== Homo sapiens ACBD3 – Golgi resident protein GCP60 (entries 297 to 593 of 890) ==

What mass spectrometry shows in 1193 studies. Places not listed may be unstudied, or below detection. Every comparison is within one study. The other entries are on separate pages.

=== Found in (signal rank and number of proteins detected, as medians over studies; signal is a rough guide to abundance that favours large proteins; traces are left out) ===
HaCaT cells — rank 1700 of 5800 (5 studies, 1500 to 2100)
SW48 cells — rank 1300 of 3400 (1 study)
iPSC-derived midbrain dopaminergic neurons — rank 1800 of 6800 (2 studies, 1100 to 2500)
COR-L24 cells — rank 2000 of 8500 (1 study)
breast tumor — rank 1400 of 4100 (7 studies, 950 to 2800)
HFF-1 cells (Homo sapiens with Monkeypox virus) — rank 1200 of 3000 (1 study)
placenta — rank 890 of 1600 (1 study)
choroid plexus organoids — rank 1800 of 6300 (1 study)
CaOV3 cells — rank 1600 of 5000 (1 study)
AMO-1 cells — rank 1600 of 5300 (1 study)
cytotrophoblast progenitor cells — rank 1200 of 2900 (1 study)
SKOV3-IP1 cells — rank 1800 of 6300 (1 study)
MFM223 and MDA-MB-231 cells — rank 1900 of 6900 (1 study)
circulating osteoprogenitor cells — rank 1200 of 2900 (1 study)
HFFF-TERT fibroblasts (Homo sapiens with human cytomegalovirus) — rank 1700 of 5800 (1 study)
HEK293A cells — rank 1500 of 4400 (1 study)
testis — rank 1700 of 5700 (1 study)
endothelial cells — rank 1500 of 4300 (1 study)
esophagus — rank 1500 of 4600 (4 studies, 680 to 1900)
Panc 10.05 cells — rank 1700 of 5500 (1 study)
Mono-Mac-6 cells — rank 1800 of 6000 (1 study)
HK-2 cells (Homo sapiens with Severe acute respiratory syndrome coronavirus 2) — rank 1500 of 4300 (1 study)
LS180 cells — rank 2400 of 11000 (1 study)
bone marrow mesenchymal progenitor cells — rank 1300 of 3500 (1 study)
pancreas — rank 1400 of 3600 (6 studies, 960 to 1900)
HK-2 cells — rank 1600 of 4600 (2 studies, 1300 to 1800)
adipocytes — rank 1300 of 3000 (1 study)
pluripotent stem cells — rank 1700 of 5600 (1 study)
BT-20 cells — rank 1800 of 6000 (2 studies, 1400 to 2100)
aortic endothelial cells — rank 1800 of 6100 (2 studies, 1700 to 1900)
embryonic stem cells — rank 1900 of 7100 (6 studies, 1400 to 2600)
SK-N-SH cells (Homo sapiens with Japanese encephalitis virus) — rank 1300 of 3200 (1 study)
BT-549 cells — rank 1800 of 5900 (4 studies, 1400 to 2600)
myoblasts — rank 1200 of 2700 (2 studies, 1100 to 1300)
A431/CCKBR cells — rank 1400 of 3500 (1 study)
Huh7 cells (Homo sapiens with MERS coronavirus) — rank 1900 of 6900 (1 study)
Capan-2 cells — rank 1100 of 2400 (3 studies, 970 to 1600)
HFF-1 cells — rank 1600 of 4700 (4 studies, 1200 to 2100)
WI-38 cells — rank 1200 of 2500 (1 study)
ileum — rank 1400 of 3500 (1 study)
peripheral blood AML blasts — rank 1700 of 5500 (1 study)
MDA-MB-415 cells — rank 1500 of 4000 (1 study)
Ewing sarcoma cells — rank 2000 of 7300 (1 study)
cerebral organoids — rank 1900 of 6500 (6 studies, 1000 to 2500)
PL45 cells — rank 1200 of 2500 (1 study)
N/TERT keratinocytes — rank 1600 of 4700 (1 study)
SiHa cells (Homo sapiens with Human papillomavirus type 16) — rank 1500 of 3900 (1 study)
hepatocyte-like cells — rank 1300 of 3300 (1 study)
EA.hy926 cells — rank 2100 of 7900 (2 studies, 1900 to 2300)
T-ALL cells — rank 2000 of 7500 (1 study)
HPAF-II cells — rank 1200 of 2700 (3 studies, 1000 to 1800)
liver spheroids — rank 1800 of 5900 (1 study)
SK-N-SH cells (Homo sapiens with West Nile virus) — rank 1300 of 3200 (1 study)
limbal epithelial stem cells — rank 1500 of 4100 (1 study)
DU145 cells — rank 1900 of 6200 (2 studies, 1800 to 2000)
iPSC-derived retinal pigment epithelium — rank 2100 of 7600 (1 study)
ARPE-19 cells — rank 1900 of 6600 (2 studies)
induced neurons — rank 1900 of 6700 (4 studies, 1600 to 2600)
hESC-derived organoids — rank 2000 of 7200 (1 study)
iPSC-derived neurons — rank 2000 of 6800 (6 studies, 1400 to 2600)
intrahepatic cholangiocarcinoma cell lines — rank 1200 of 2700 (1 study)
iPSC-derived astrocytes — rank 2000 of 6800 (4 studies, 1400 to 3600)
amnion — rank 1100 of 2100 (1 study)
ML-2 cells — rank 1800 of 5800 (1 study)
Huh7 cells (Homo sapiens with Zika virus) — rank 1000 of 1800 (1 study)
A549 cells (Homo sapiens with Simian adenovirus Y25 with Severe acute respiratory syndrome coronavirus 2) — rank 1900 of 6400 (1 study)
JeKo-1 cells — rank 1800 of 5500 (1 study)
N/TERT-1 keratinocytes — rank 2000 of 6900 (1 study)
primary hepatocytes — rank 1800 of 5400 (2 studies, 1600 to 1900)
macrophages — rank 1500 of 3900 (1 study)
colorectal tumor — rank 1500 of 4000 (5 studies, 1200 to 1700)
OCI-AML2 cells — rank 1800 of 5200 (2 studies, 1500 to 2000)
breast cell lines — rank 1200 of 2300 (1 study)
iPSC-derived microglia — rank 2000 of 6500 (3 studies, 1900 to 2500)
SK-OV-3 cells — rank 1600 of 4400 (4 studies, 1000 to 2300)
neuroblastoma cells — rank 1500 of 3800 (1 study)
transplanted colon organoids — rank 1700 of 4700 (1 study)
iPSC-derived dopaminergic neurons — rank 2300 of 8800 (1 study)
kidney cortex — rank 1700 of 4600 (2 studies, 1600 to 1700)
HAP1 cells — rank 2000 of 7100 (11 studies, middle half 1600 to 2700)
THP-1 cells (Homo sapiens with Mycobacterium marinum) — rank 1300 of 3100 (1 study)
SK-BR-3 cells — rank 1800 of 5600 (3 studies, 1100 to 2700)
peripheral blood mononuclear cells — rank 1900 of 6100 (4 studies, 1600 to 2100)
HFFF2 cells (Homo sapiens with Human betaherpesvirus 5) — rank 2000 of 6800 (1 study)
A375R cells — rank 1800 of 5600 (1 study)
Panc-1 cells — rank 1900 of 5900 (7 studies, 1300 to 3000)
SIG-M5 cells — rank 1900 of 5800 (1 study)
NCI-H1650 cells — rank 1400 of 3300 (1 study)
rectal cancer — rank 1600 of 4000 (1 study)
Ramos cells — rank 1600 of 4500 (5 studies, 1400 to 2200)
Huh-7 Lunet cells — rank 1300 of 2700 (1 study)
liver metastasis — rank 2100 of 7000 (1 study)
peripheral blood leukemia cells — rank 1900 of 5600 (3 studies, 1700 to 2000)
SW480 cells — rank 2100 of 6900 (7 studies, 1800 to 3100)
tonsil — rank 1800 of 5000 (1 study)
HMEC-1 cells — rank 1400 of 3300 (1 study)
colon organoids — rank 1800 of 5400 (2 studies, 1300 to 2300)
JJN-3 cells — rank 2300 of 8400 (1 study)
organotypic epidermis — rank 2000 of 6700 (1 study)
UPMD2 cells — rank 1400 of 3200 (1 study)
mature monocyte-derived dendritic cells — rank 1500 of 3800 (1 study)
Jurkat cells — rank 2000 of 6500 (15 studies, middle half 1800 to 2400)
Caco-2 cells (Homo sapiens with Severe acute respiratory syndrome coronavirus 2) — rank 1800 of 5100 (4 studies, 1300 to 2400)
SKM-1 cells — rank 1900 of 6000 (1 study)
RPE1 cells — rank 1700 of 4600 (3 studies, 1200 to 2100)
pancreatic ductal adenocarcinoma xenograft (Homo sapiens with Mus musculus) — rank 1300 of 2800 (1 study)
RKO cells — rank 1900 of 5600 (8 studies, middle half 1600 to 1900)
germinal vesicle oocytes — rank 1900 of 6000 (1 study)
MM6 cells — rank 1900 of 5900 (1 study)
DLD-1 cells — rank 1600 of 4200 (8 studies, middle half 1300 to 2100)
trophoblast stem cells — rank 1800 of 5200 (2 studies, 1500 to 2200)
white matter — rank 2100 of 6900 (1 study)
BxPC-3 cells — rank 1500 of 3300 (3 studies, 1200 to 1500)
NCI-H838 cells — rank 1400 of 3100 (1 study)
foreskin fibroblasts — rank 1400 of 3000 (3 studies, 1300 to 1500)
NALM-6 cells — rank 2300 of 8100 (1 study)
KARPAS-45 cells — rank 1500 of 3400 (1 study)
HFFF2 cells — rank 2100 of 6700 (1 study)
HCT116 cells — rank 1900 of 5400 (31 studies, middle half 1600 to 2100)
HT-29 cells — rank 2100 of 7100 (6 studies, 1400 to 3500)
LS174T cells — rank 1700 of 4700 (2 studies, 1400 to 2100)
A549 cells (Homo sapiens with Influenza B virus) — rank 1900 of 5300 (1 study)
HMy2.C1R cells — rank 2200 of 7700 (1 study)
induced pluripotent stem cells — rank 2200 of 7500 (16 studies, middle half 1900 to 2600)
IMR-90 cells — rank 2200 of 7500 (1 study)
H1299 cells — rank 2200 of 7300 (3 studies, 2000 to 3300)
epidermis of skin equivalent — rank 1500 of 3700 (1 study)
HPNE cells — rank 1800 of 4900 (1 study)
kidney — rank 1700 of 4200 (4 studies, 1300 to 1800)
cancer cell lines — rank 2100 of 6900 (2 studies, 1900 to 2400)
small airway — rank 1300 of 2600 (1 study)
PEER cells — rank 1500 of 3400 (1 study)
KURAMOCHI cells — rank 1800 of 5100 (1 study)
metastatic tumor — rank 1200 of 2100 (1 study)
NCI-H1568 cells — rank 2200 of 7200 (1 study)
SK-N-SH cells — rank 1500 of 3300 (1 study)
KM12L4a cells — rank 1900 of 5600 (1 study)
monocyte-derived mature dendritic cells — rank 1600 of 3900 (1 study)
leukemic stem/progenitor cells — rank 2300 of 7800 (1 study)
melanoma — rank 2200 of 7300 (3 studies, 1900 to 2900)
NCI-H1975 cells — rank 1900 of 5500 (2 studies, 1300 to 2500)
LNCaP AI cells — rank 2100 of 6700 (1 study)
SNU-387 cells — rank 2100 of 6300 (2 studies, 1100 to 3100)
RPTEC/TERT1 cells — rank 1500 of 3300 (2 studies, 1300 to 1700)
NCI-H292 cells — rank 1200 of 2000 (1 study)
OCI-AML5 cells — rank 2000 of 5900 (1 study)
LOUCY cells — rank 1600 of 3600 (1 study)
MCF-7 cells — rank 1800 of 4800 (28 studies, middle half 1400 to 2100)
exocrine pancreas parenchyma — rank 1300 of 2500 (1 study)
TIG-3 cells — rank 2100 of 6700 (1 study)
esophageal epithelium — rank 1300 of 2500 (1 study)
786-O cells — rank 1200 of 2200 (1 study)
pancreatic islets — rank 1800 of 4700 (3 studies, 1200 to 2200)
tumor pericytes — rank 1900 of 5600 (1 study)
SUP-T1 cells — rank 1500 of 3100 (1 study)
T24 cells — rank 1700 of 4400 (4 studies, 1600 to 1900)
THP-1 macrophages (Homo sapiens with Vaccinia virus) — rank 2200 of 7200 (1 study)
SK-N-BE(2)-C cells — rank 1800 of 4700 (1 study)
kidney tubules — rank 1900 of 5000 (1 study)
iPSC-derived macrophages — rank 1800 of 4500 (4 studies, 1600 to 2900)
MDA-MB-231 cells — rank 1800 of 4700 (34 studies, middle half 1400 to 2300)
KM12C cells — rank 2200 of 6800 (1 study)
K562 cells — rank 2100 of 6000 (22 studies, middle half 1800 to 2300)
NIH:OVCAR-3 cells — rank 1900 of 4900 (1 study)
thyroid gland — rank 1700 of 4100 (2 studies, 1400 to 2000)
cardiac organoids — rank 1900 of 5200 (2 studies, 1500 to 2300)
olfactory mucosa — rank 1500 of 3300 (1 study)
monocyte-derived mature dendritic cells (Homo sapiens with Human alphaherpesvirus 2) — rank 1700 of 3900 (1 study)
U937 cells — rank 2000 of 5400 (6 studies, 1400 to 2600)
mature monocyte-derived dendritic cells (Homo sapiens with human herpesvirus 2) — rank 1700 of 3800 (1 study)
KG-1 cells — rank 2100 of 6000 (1 study)
SUM159PT cells — rank 2000 of 5600 (5 studies, 1300 to 2800)
iPSC-derived cardioids — rank 1800 of 4600 (1 study)
prostate — rank 1800 of 4700 (2 studies, 1800 to 1900)
NB4 cells — rank 2100 of 6000 (1 study)
peripheral blood leukocytes — rank 1700 of 4100 (1 study)
AML blasts — rank 2000 of 5800 (2 studies, 2000 to 2100)
U2OS cells — rank 1900 of 5000 (19 studies, middle half 1700 to 2100)
HPDE cells — rank 1400 of 2500 (1 study)
EBC-1 cells — rank 1900 of 5000 (2 studies, 1700 to 2100)
iPSC-derived neural cells — rank 2500 of 8300 (1 study)
HLE-B3 cells — rank 1800 of 4600 (1 study)
luminal progenitor cells — rank 2100 of 5800 (1 study)
MO3.13 cells — rank 1300 of 2400 (2 studies, 1100 to 1600)
epithelium overlying fibroblastic foci — rank 1400 of 2500 (1 study)
monocytes — rank 1500 of 3000 (3 studies, 1200 to 1700)
BeWo b30 cells — rank 1700 of 4000 (1 study)
KM12SM cells — rank 2200 of 6700 (1 study)
HSB-2 cells — rank 1600 of 3300 (1 study)
H1944 cells — rank 1400 of 2700 (1 study)
tumor interstitial fluid — rank 1300 of 2200 (1 study)
glioblastoma cells — rank 2200 of 6400 (5 studies, 1300 to 3700)
CHME3 cells — rank 1700 of 3800 (1 study)
umbilical vein endothelial cells — rank 2000 of 5400 (5 studies, 1000 to 3200)
hCMEC/D3 cells — rank 2000 of 5500 (2 studies, 1900 to 2200)
HCA2 fibroblasts — rank 1200 of 2000 (1 study)
keratinocytes — rank 1800 of 4100 (6 studies, 1400 to 2200)
KG-1a cells — rank 2100 of 6000 (1 study)
myotubes — rank 1400 of 2500 (3 studies, 1200 to 1900)
CD4+ T cells — rank 2400 of 7700 (2 studies, 2200 to 2700)
THP-1 cells — rank 1800 of 4400 (20 studies, middle half 1200 to 2200)
Hs 766T cells — rank 1400 of 2400 (2 studies, 1300 to 1400)
SD-1 cells — rank 2100 of 5700 (1 study)
LM2 cells — rank 2400 of 7400 (1 study)
brown adipocytes — rank 1500 of 3100 (1 study)
sputum — rank 1400 of 2600 (1 study)
neural stem cells — rank 2500 of 8400 (2 studies, 1900 to 3200)
CCRF-CEM cells — rank 1700 of 3600 (1 study)
ALL-SIL cells — rank 1600 of 3300 (1 study)
HT-1080 cells — rank 2000 of 5000 (5 studies, 1300 to 2200)
podocytes — rank 1400 of 2700 (2 studies, 1200 to 1700)
colon cancer cells — rank 2200 of 6100 (1 study)
LP-1 cells — rank 2500 of 8100 (1 study)
3D bone model — rank 1600 of 3300 (1 study)
paraganglioma — rank 1700 of 3500 (1 study)
skin — rank 1700 of 3600 (8 studies, middle half 1600 to 2400)
A549-ACE2 cells (Homo sapiens with Severe acute respiratory syndrome-related coronavirus) — rank 2100 of 5700 (1 study)
BT12 cells — rank 1400 of 2400 (1 study)
JSQ-3 cells — rank 1600 of 3300 (1 study)
alveolar type 2 epithelial cells — rank 1500 of 2600 (1 study)
SeAx cells — rank 1700 of 3500 (1 study)
2102Ep cells — rank 1600 of 3200 (1 study)
craniopharyngioma — rank 1700 of 3600 (1 study)
memory T cells — rank 2100 of 5500 (1 study)
hepatocytes — rank 1900 of 4300 (6 studies, 1700 to 2200)
P12-ICHIKAWA cells — rank 1700 of 3300 (1 study)
U1 cells (Homo sapiens with Human immunodeficiency virus 1) — rank 2300 of 6400 (1 study)
Ewing sarcoma xenograft tumors (Homo sapiens with Mus musculus) — rank 2200 of 5600 (1 study)
ME-1 cells — rank 2200 of 5800 (1 study)
nasal epithelium ALI culture (Homo sapiens with Severe acute respiratory syndrome coronavirus 2) — rank 1900 of 4300 (1 study)
RD cells — rank 2600 of 7700 (2 studies, 1900 to 3200)
lymphoblastoid cells — rank 1800 of 3600 (2 studies, 1700 to 1800)
ovarian clear cell carcinoma cells — rank 2300 of 6100 (1 study)
HPB-ALL cells — rank 1700 of 3200 (1 study)
SW620 cells — rank 2400 of 6700 (4 studies, 1300 to 3200)
NT2-D1 cells — rank 2000 of 4800 (1 study)
AC16 cells — rank 2400 of 6500 (2 studies, 2300 to 2400)
SEM cells — rank 2700 of 8100 (1 study)
SUIT-2 cells — rank 1400 of 2300 (2 studies, 1300 to 1500)
MV4-11 cells — rank 2400 of 6300 (6 studies, 2000 to 3300)
RS4;11 cells — rank 2300 of 5800 (1 study)
SCC61 cells — rank 1700 of 3300 (1 study)
nasal epithelium ALI culture — rank 1900 of 4300 (1 study)
C1R cells — rank 1400 of 2200 (1 study)
SK-MEL-2 cells — rank 2400 of 6600 (1 study)
RC-K8 cells — rank 2600 of 7800 (1 study)
MOLT-16 cells — rank 1700 of 3400 (1 study)
EGI-1 cells — rank 2300 of 5800 (1 study)
colon submucosa/wall — rank 1600 of 3000 (1 study)
neuroepithelial stem cells — rank 1700 of 3200 (1 study)
iPSC-derived cardiac cells — rank 2500 of 6800 (1 study)
MIA PaCa-2 cells — rank 2300 of 6100 (9 studies, middle half 2000 to 2600)
NUGC cells — rank 1400 of 2200 (1 study)
GP2d cells — rank 2400 of 6200 (1 study)
SET-2 cells — rank 2300 of 5900 (1 study)
heart left ventricle — rank 2500 of 6800 (2 studies, 2400 to 2500)
dentate gyrus — rank 2100 of 4900 (1 study)
pancreatic tumor stroma — rank 1300 of 1900 (1 study)
WM-266-4 cells — rank 1500 of 2500 (1 study)
bile duct — rank 2100 of 4600 (1 study)
SQ20B cells — rank 1700 of 3200 (1 study)
T cells — rank 1900 of 4000 (5 studies, 1100 to 2500)
DAOY cells — rank 2300 of 5900 (2 studies, 1900 to 2800)
AML cells — rank 2300 of 5800 (4 studies, 2100 to 3100)
low-density neutrophils — rank 1700 of 3200 (1 study)
left atrial appendage — rank 1400 of 2200 (1 study)
chronic lymphocytic leukemia cells — rank 1900 of 3800 (3 studies, 1600 to 2200)
MOLM-13 cells — rank 2300 of 5800 (3 studies, 2300 to 2400)
neural progenitor cells — rank 2600 of 7300 (3 studies, 1500 to 2700)
mature monocyte-derived dendritic cells (Homo sapiens with human herpesvirus 1) — rank 1900 of 3800 (1 study)
OCI-AML3 cells — rank 2000 of 4300 (3 studies, 1900 to 2300)
2-cell embryo — rank 2400 of 6100 (1 study)
HGEK-16 gingival keratinocytes (Homo sapiens with Aggregatibacter aphrophilus) — rank 1800 of 3300 (1 study)
mobilized peripheral blood CD34+ cells — rank 2800 of 8300 (1 study)
kidney tubulointerstitium — rank 2600 of 6800 (1 study)
glioma stem cells — rank 2600 of 7000 (3 studies, 2100 to 3700)
monocyte-derived dendritic cells — rank 1400 of 2100 (1 study)
platelets — rank 1800 of 3500 (4 studies, 1400 to 2400)
PeTa cells — rank 1900 of 3700 (1 study)
oral squamous cell carcinoma — rank 2100 of 4600 (1 study)
KM12 cells — rank 2300 of 5500 (2 studies, 1900 to 2700)
blood platelets — rank 1900 of 3700 (2 studies, 1700 to 2100)
iPSC-derived cortical neurons — rank 2300 of 5500 (2 studies, 1800 to 2900)
pancreatic β-like cell spheroids — rank 1500 of 2400 (1 study)
skin organoid epidermis — rank 2600 of 7100 (1 study)
dermal microvascular endothelial cells — rank 2600 of 6700 (2 studies, 1500 to 3700)
adrenal gland — rank 2500 of 6300 (3 studies, 2300 to 2600)
LPS141 cells — rank 2600 of 6600 (1 study)
CD4+ CAR-T cells — rank 2300 of 5100 (1 study)
thymus — rank 1800 of 3100 (1 study)
HPAC cells — rank 1600 of 2400 (3 studies, 1300 to 1700)
H460 cells — rank 2200 of 4800 (2 studies, 1600 to 2700)
PL-21 cells — rank 2400 of 5700 (1 study)
liver — rank 2200 of 4800 (17 studies, middle half 2000 to 2600)
pancreatic cancer cell lines — rank 1900 of 3500 (1 study)
HCT-15 cells — rank 2500 of 5900 (2 studies, 2000 to 2900)
spleen — rank 1800 of 3200 (1 study)